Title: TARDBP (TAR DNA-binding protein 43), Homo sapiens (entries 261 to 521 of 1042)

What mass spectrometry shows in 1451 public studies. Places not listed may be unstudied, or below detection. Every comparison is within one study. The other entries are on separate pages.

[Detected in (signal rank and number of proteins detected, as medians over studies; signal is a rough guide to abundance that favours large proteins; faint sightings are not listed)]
AMO-1 cells; rank 690 of 3900 (2 studies, 570 to 810)
MUTZ-3 cells; rank 710 of 4200 (1 study)
MM.1S cells; rank 830 of 5600 (8 studies, middle half 690 to 980)
iPSC-derived neural stem cells (Homo sapiens with Zika virus); rank 430 of 1500 (1 study)
Calu-3 cells (Homo sapiens with Severe acute respiratory syndrome coronavirus 2); rank 950 of 7400 (4 studies, 810 to 1700)
A549 cells (Homo sapiens with Influenza B virus); rank 810 of 5300 (1 study)
SW1990 cells; rank 930 of 7000 (1 study)
Calu-3 cells; rank 960 of 7400 (2 studies, 920 to 990)
HPAC cells; rank 550 of 2400 (3 studies, 400 to 820)
T-ALL cells; rank 770 of 4800 (2 studies, 630 to 920)
KARPAS-45 cells; rank 650 of 3400 (1 study)
DKFZ-BT40 cells; rank 840 of 5600 (1 study)
patient-derived glioblastoma cells; rank 720 of 4100 (1 study)
nasal epithelium ALI culture (Homo sapiens with Severe acute respiratory syndrome coronavirus 2); rank 740 of 4300 (1 study)
gastric cancer cell lines; rank 980 of 7500 (1 study)
HCA2 fibroblasts; rank 500 of 2000 (1 study)
SK-BR-3 cells; rank 760 of 4500 (2 studies, 740 to 780)
HEK293T cells (Homo sapiens with Severe acute respiratory syndrome coronavirus 2); rank 820 of 5200 (1 study)
T cells; rank 700 of 3700 (7 studies, 560 to 1000)
dermal microvascular endothelial cells; rank 930 of 6700 (2 studies, 860 to 1000)
OMM2.3 cells; rank 660 of 3300 (1 study)
SCC13 cells; rank 750 of 4400 (1 study)
brain endothelial cells; rank 1100 of 8500 (1 study)
umbilical cord blood; rank 540 of 2200 (1 study)
MNT-1 cells; rank 870 of 5800 (2 studies, 480 to 1300)
endometrium; rank 720 of 4000 (1 study)
LNCaP cells; rank 810 of 5000 (8 studies, middle half 670 to 1200)
olfactory neuroepithelial cells; rank 620 of 2900 (1 study)
HCT-15 cells; rank 880 of 5900 (2 studies, 550 to 1200)
ME-1 cells; rank 880 of 5800 (1 study)
NCI-H1975 cells; rank 850 of 5500 (2 studies, 830 to 880)
786-O cells; rank 500 of 1900 (2 studies, 400 to 600)
LM3 cells; rank 840 of 5300 (1 study)
iPSC-derived neural stem cells; rank 450 of 1500 (1 study)
SKM-1 cells; rank 900 of 6000 (1 study)
iPSC-derived cardiomyocytes; rank 790 of 4600 (8 studies, middle half 520 to 970)
KG-1a cells; rank 900 of 6000 (1 study)
SU-DIPGXIII cells; rank 600 of 2600 (1 study)
MCF7 cells; rank 760 of 4200 (37 studies, middle half 600 to 970)
lung endothelial cells; rank 1100 of 8500 (1 study)
transplanted colon organoids; rank 800 of 4700 (1 study)
T2 cells; rank 800 of 4700 (1 study)
metastatic pancreatic ductal adenocarcinoma tumor; rank 980 of 7000 (1 study)
umbilical vein endothelial cells; rank 750 of 4100 (6 studies, 540 to 900)
SCC61 cells; rank 680 of 3300 (1 study)
imBMEP-A cells; rank 700 of 3500 (1 study)
pancreatic stellate cells; rank 770 of 4200 (1 study)
enteroids; rank 940 of 6300 (1 study)
mesenchymal stem cells; rank 820 of 4800 (4 studies, 630 to 1100)
BEAS-2B cells; rank 590 of 2500 (3 studies, 400 to 1400)
coronary artery endothelial cells; rank 740 of 3900 (4 studies, 460 to 830)
LNCaP-abl cells; rank 510 of 1900 (1 study)
iPSC-derived skeletal muscle cells; rank 400 of 1200 (1 study)
RKO cells; rank 860 of 5200 (9 studies, middle half 740 to 1100)
monocytes (Homo sapiens with Zika virus); rank 630 of 2800 (1 study)
KG-1 cells; rank 920 of 6000 (1 study)
differentiated neurons; rank 680 of 3200 (1 study)
induced regulatory T cells; rank 700 of 3500 (1 study)
HSMM-C3 cells; rank 770 of 4100 (1 study)
astrocytes; rank 760 of 4000 (3 studies, 720 to 1100)
293T cells; rank 880 of 5400 (2 studies, 670 to 1100)
A549 cells (Homo sapiens with Human adenovirus C serotype 5); rank 900 of 5600 (1 study)
patient-derived tumoroids; rank 980 of 6600 (1 study)
colon cancer cells; rank 940 of 6100 (1 study)
ALL-SIL cells; rank 690 of 3300 (1 study)
HCT116 cells; rank 860 of 5100 (34 studies, middle half 670 to 1100)
Ramos cells; rank 810 of 4500 (5 studies, 570 to 1300)
iPSC-derived astrocytes; rank 990 of 6800 (4 studies, 960 to 1200)
LN-229 cells; rank 530 of 2000 (2 studies, 410 to 660)
acute myeloid leukemia cells; rank 790 of 4300 (1 study)
bone marrow leukemic blasts; rank 560 of 2200 (1 study)
293T cells (Homo sapiens with Severe acute respiratory syndrome coronavirus 2); rank 1100 of 7600 (1 study)
colon organoids; rank 700 of 3300 (3 studies, 580 to 1400)
lymphoma cell lines; rank 1200 of 9100 (1 study)
U-87 MG cells; rank 1000 of 7400 (3 studies, 490 to 1700)
UPMM3 cells; rank 690 of 3200 (1 study)
HUVEC; rank 950 of 6000 (7 studies, 400 to 1100)
H441 cells; rank 1100 of 7600 (3 studies, 740 to 1200)
BJ-5ta cells; rank 980 of 6400 (1 study)
U937 cells; rank 900 of 5400 (6 studies, 690 to 1100)
CuFi-5 cells; rank 750 of 3700 (1 study)
proximal tubular epithelial cells; rank 980 of 6400 (1 study)
Huh7 cells (Homo sapiens with SARS coronavirus); rank 990 of 6500 (1 study)
MOLM-13 cells; rank 860 of 4800 (4 studies, 540 to 980)
HPB-ALL cells; rank 700 of 3200 (1 study)
A549 cells; rank 980 of 6200 (28 studies, middle half 820 to 1200)
SK-MEL-28 cells; rank 1000 of 7000 (2 studies, 830 to 1200)
PLB-985 cells; rank 960 of 5900 (1 study)
AML cells; rank 950 of 5800 (4 studies, 620 to 2400)
liver endothelial cells; rank 1100 of 8400 (1 study)
HLE-B3 cells; rank 850 of 4600 (1 study)
LN-18 cells; rank 590 of 2300 (1 study)
MO3.13 cells; rank 540 of 1800 (4 studies, 480 to 830)
HGEK-16 gingival keratinocytes (Homo sapiens with Aggregatibacter aphrophilus with Aggregatibacter actinomycetemcomitans); rank 720 of 3300 (1 study)
OCI-AML5 cells; rank 960 of 5900 (1 study)
fibroblasts (Homo sapiens with Murine respirovirus); rank 1100 of 7300 (1 study)
kidney endothelial cells; rank 1200 of 8500 (1 study)
aortic smooth muscle cells; rank 910 of 5300 (1 study)
ovarian tumor; rank 1100 of 7300 (3 studies, 690 to 1400)
NB4 cells; rank 880 of 4900 (2 studies, 840 to 920)
articular chondrocytes; rank 1100 of 7200 (1 study)
DLD-1 cells; rank 780 of 3800 (9 studies, middle half 450 to 800)
iPSC-derived astrocytes (Homo sapiens with JC polyomavirus); rank 1100 of 7600 (1 study)
SKOV3-IP1 cells; rank 1000 of 6300 (1 study)
fibroblasts; rank 960 of 5700 (6 studies, 630 to 2400)
LOUCY cells; rank 770 of 3600 (1 study)
RS4;11 cells; rank 970 of 5800 (1 study)
peripheral blood leukocytes; rank 810 of 4100 (1 study)
HFFF-TERT fibroblasts; rank 1100 of 6900 (2 studies, 1000 to 1100)
2102Ep cells; rank 720 of 3200 (1 study)
monocyte-derived mature dendritic cells (Homo sapiens with Human alphaherpesvirus 2); rank 790 of 3900 (1 study)
differentiated neural progenitor cells; rank 980 of 5900 (1 study)
JJN-3 cells; rank 1200 of 8400 (1 study)
stem cell-derived cardiomyocyte aggregates; rank 800 of 4000 (1 study)
H226 cells; rank 720 of 3100 (1 study)
P12-ICHIKAWA cells; rank 740 of 3300 (1 study)
granulosa cells; rank 810 of 4000 (4 studies, 620 to 1200)
BJ fibroblasts; rank 640 of 2500 (1 study)
BT-20 cells; rank 1000 of 6000 (2 studies, 460 to 1500)
glioblastoma; rank 770 of 3600 (7 studies, 470 to 1800)
monocyte-derived mature dendritic cells (Homo sapiens with Human alphaherpesvirus 1); rank 800 of 3900 (1 study)
Huh7 cells (Homo sapiens with Severe acute respiratory syndrome coronavirus 2); rank 990 of 5900 (2 studies, 890 to 1100)
astrocytes (Homo sapiens with Human immunodeficiency virus 1 with Severe acute respiratory syndrome coronavirus 2); rank 960 of 5600 (1 study)
Caki-1 cells; rank 680 of 2800 (2 studies, 420 to 940)
HGEK-16 gingival keratinocytes; rank 720 of 3100 (1 study)
BT-474 cells; rank 1000 of 6100 (3 studies, 610 to 1300)
choroid plexus organoids; rank 1000 of 6300 (1 study)
VM-Cub-1 cells; rank 630 of 2400 (1 study)
DKFZ-BT66 cells; rank 980 of 5700 (1 study)
organotypic epidermis; rank 1100 of 6700 (1 study)
HFFF-TERT fibroblasts (Homo sapiens with Vaccinia virus); rank 1100 of 6900 (2 studies)
PC-3 cells; rank 1000 of 5800 (10 studies, middle half 790 to 1300)
NB1 cells; rank 1200 of 8300 (2 studies, 520 to 1900)
HK-2 cells (Homo sapiens with Severe acute respiratory syndrome coronavirus 2); rank 860 of 4300 (1 study)
EA.hy926 cells; rank 1200 of 7900 (2 studies, 650 to 1700)
OE33 cells; rank 890 of 4600 (2 studies, 700 to 1100)
WM-266-4 cells; rank 650 of 2500 (1 study)
UPMD2 cells; rank 740 of 3200 (1 study)
Tig120 fibroblasts; rank 780 of 3500 (1 study)
U1 cells (Homo sapiens with Human immunodeficiency virus 1); rank 1100 of 6400 (1 study)
LS1034 cells; rank 1200 of 7900 (1 study)
cardiac endothelial cells; rank 1200 of 8400 (1 study)
SUP-T1 cells; rank 690 of 2700 (2 studies, 660 to 720)
breast tumor; rank 810 of 3700 (8 studies, middle half 670 to 1100)
hTERT RPE-1 cells; rank 1100 of 7100 (3 studies, 590 to 1600)
JHOC-5 cells; rank 1100 of 6900 (2 studies, 570 to 1600)
H1792 cells; rank 720 of 2900 (1 study)
SeAx cells; rank 790 of 3500 (1 study)
PL-21 cells; rank 1000 of 5700 (1 study)
CD8+ CAR-T cells; rank 1100 of 6400 (1 study)
synovial membrane; rank 1100 of 7000 (1 study)
WM239A cells; rank 1100 of 7200 (1 study)
dermal lymphatic endothelial cells; rank 920 of 4600 (1 study)
A1847 cells; rank 890 of 4400 (1 study)
HBEC3-KT cells; rank 920 of 4600 (1 study)
LNCaP AI cells; rank 1100 of 6700 (1 study)
keratinocytes; rank 860 of 4100 (6 studies, 690 to 1700)
tumor pericytes; rank 1000 of 5600 (1 study)
MDA-MB-231 cells; rank 870 of 4100 (39 studies, middle half 710 to 1200)
HFF-1 cells; rank 930 of 4700 (4 studies, 880 to 1000)
monocyte-derived mature dendritic cells; rank 840 of 3900 (1 study)
bone marrow mesenchymal progenitor cells; rank 800 of 3500 (1 study)
AsPC-1 cells; rank 860 of 4000 (3 studies, 850 to 1300)
A431/CCKBR cells; rank 800 of 3500 (1 study)
SUIT-2 cells; rank 650 of 2300 (2 studies, 540 to 760)
OSU-CLL cells; rank 390 of 840 (1 study)
liver metastasis; rank 1100 of 7000 (1 study)
HCC827 cells; rank 910 of 4500 (2 studies, 430 to 1400)
SF188 cells; rank 720 of 2800 (1 study)
RPE1 cells; rank 750 of 3000 (5 studies, 530 to 2500)
low-density neutrophils; rank 780 of 3200 (1 study)
THP-1 cells (Homo sapiens with Semliki Forest virus); rank 960 of 4900 (1 study)
rectal cancer; rank 860 of 4000 (1 study)
jejunal mucosa; rank 1100 of 6400 (1 study)
ACH-3P cells; rank 700 of 2600 (1 study)
embryoid bodies; rank 1200 of 7200 (1 study)
NCI-H1568 cells; rank 1200 of 7200 (1 study)
HSB-2 cells; rank 790 of 3300 (1 study)
oral squamous cell carcinoma tissue; rank 570 of 1700 (1 study)
blood outgrowth endothelial cells; rank 1300 of 8300 (1 study)
intestinal organoid monolayers (Homo sapiens with microbial community); rank 1100 of 6300 (1 study)
BT40 cells; rank 940 of 4600 (1 study)
Caco-2 cells (Homo sapiens with Severe acute respiratory syndrome coronavirus 2); rank 980 of 5100 (4 studies, 950 to 1400)
gingival epithelial cells; rank 460 of 1100 (1 study)
T47D cells; rank 840 of 3800 (7 studies, 410 to 1300)
small airway; rank 710 of 2600 (1 study)
mesangial cells; rank 1100 of 6800 (1 study)
BPH1 cells; rank 550 of 1600 (1 study)
dentate gyrus; rank 970 of 4900 (1 study)
jejunal enterocytes; rank 1100 of 6200 (1 study)
CD8+ T cells; rank 670 of 2400 (4 studies, 530 to 1200)
SaOS-2 cells; rank 1200 of 7000 (1 study)
internal thoracic artery endothelial cells; rank 760 of 3000 (1 study)
Huh7 cells (Homo sapiens with MERS coronavirus); rank 1200 of 6900 (1 study)
KM12 cells; rank 1000 of 5500 (2 studies, 700 to 1400)
HGEK-16 gingival keratinocytes (Homo sapiens with Aggregatibacter actinomycetemcomitans); rank 800 of 3300 (1 study)
LS180 cells; rank 1500 of 11000 (1 study)
myotubes; rank 700 of 2500 (3 studies, 570 to 930)
pancreatic β-like cell spheroids; rank 680 of 2400 (1 study)
SW48 cells; rank 810 of 3400 (1 study)
KGN cells; rank 900 of 4100 (3 studies, 780 to 1300)
OE19 cells; rank 800 of 3200 (1 study)
OKF6/TERT1 cells; rank 900 of 4100 (1 study)
NCI-H838 cells; rank 790 of 3100 (1 study)
adrenal gland; rank 1100 of 6300 (3 studies, 1100 to 1200)
mature monocyte-derived dendritic cells (Homo sapiens with human herpesvirus 2); rank 870 of 3800 (1 study)
iPSC-derived neuronal cells; rank 1200 of 7600 (1 study)
gingiva; rank 530 of 1400 (1 study)
KM12L4a cells; rank 1100 of 5600 (1 study)
bone marrow stromal stem cells; rank 860 of 3700 (1 study)
lymphoblastoid cells; rank 850 of 3600 (2 studies, 580 to 1100)
fibroblasts (Homo sapiens with human cytomegalovirus); rank 1100 of 6600 (1 study)
honeycomb cyst airway; rank 840 of 3500 (1 study)
MCF10A cells; rank 810 of 3300 (10 studies, middle half 740 to 920)
A549 cells (Homo sapiens with Severe acute respiratory syndrome coronavirus 2); rank 900 of 4100 (4 studies, 730 to 1100)
exocrine pancreas; rank 1100 of 5800 (2 studies, 710 to 1500)
spleen; rank 810 of 3200 (1 study)
SK-N-SH cells (Homo sapiens with Severe acute respiratory syndrome coronavirus 2); rank 980 of 4600 (1 study)
CCRF-CEM cells; rank 870 of 3600 (1 study)
hepatic stellate cells; rank 1200 of 6400 (1 study)
T24 cells; rank 790 of 3000 (3 studies, 450 to 840)
N/TERT keratinocytes; rank 990 of 4700 (1 study)
endothelial cells; rank 950 of 4300 (1 study)
intrahepatic cholangiocarcinoma cell lines; rank 750 of 2700 (1 study)
H1975 cells; rank 800 of 3000 (1 study)
ReN-derived astrocytes; rank 700 of 2300 (1 study)
RT-112 cells; rank 740 of 2600 (2 studies, 350 to 1100)
peripheral blood mononuclear cells; rank 1100 of 5900 (5 studies, 770 to 1900)
HPNE cells; rank 1000 of 4900 (1 study)
SIG-M5 cells; rank 1100 of 5800 (1 study)
tumor-associated macrophages; rank 1000 of 4700 (2 studies, 740 to 1300)
vertebral bone marrow; rank 410 of 760 (1 study)
H1688 cells; rank 680 of 2200 (1 study)
alveolar type 2 epithelial cells; rank 750 of 2600 (1 study)
activated CD4+ T cells; rank 860 of 3400 (1 study)
AGS cells; rank 1100 of 5300 (3 studies, 980 to 1300)
epithelium overlying fibroblastic foci; rank 740 of 2500 (1 study)
C1R cells; rank 700 of 2200 (1 study)
iPSC-derived myoblasts; rank 1100 of 5700 (1 study)
THP-1 macrophages; rank 940 of 4000 (10 studies, middle half 800 to 1000)
C3A cells; rank 880 of 3400 (1 study)
HL-60 cells; rank 1000 of 4600 (6 studies, 500 to 1100)
MRC-5 cells; rank 890 of 3500 (3 studies, 490 to 1500)
MOLT-16 cells; rank 870 of 3400 (1 study)
colorectal cancer organoids; rank 1000 of 4600 (4 studies, 650 to 1300)
high-grade glioma; rank 880 of 3500 (2 studies, 770 to 990)
HaCaT cells; rank 750 of 2500 (9 studies, middle half 580 to 1100)
bronchial epithelial cells (Homo sapiens with Severe acute respiratory syndrome coronavirus 2); rank 1100 of 5400 (1 study)
BT-549 cells; rank 1200 of 5900 (4 studies, 420 to 1400)
monocytes; rank 810 of 2900 (4 studies, 600 to 1100)
dermal fibroblasts; rank 1100 of 5300 (10 studies, middle half 920 to 1300)
UPMM2 cells; rank 820 of 3000 (1 study)
JSQ-3 cells; rank 860 of 3300 (1 study)
H1944 cells; rank 780 of 2700 (1 study)
astrocytes (Homo sapiens with Severe acute respiratory syndrome coronavirus 2); rank 1100 of 5600 (1 study)
SK-OV-3 cells; rank 950 of 3900 (5 studies, 310 to 1600)
ovary; rank 910 of 3600 (2 studies, 800 to 1000)
bronchial epithelial cells (Homo sapiens with Severe acute respiratory syndrome-related coronavirus); rank 1100 of 5400 (1 study)
HBLAK cells; rank 750 of 2400 (1 study)
mature monocyte-derived dendritic cells; rank 940 of 3800 (1 study)
GSC456 glioblastoma stem cells; rank 1300 of 7000 (1 study)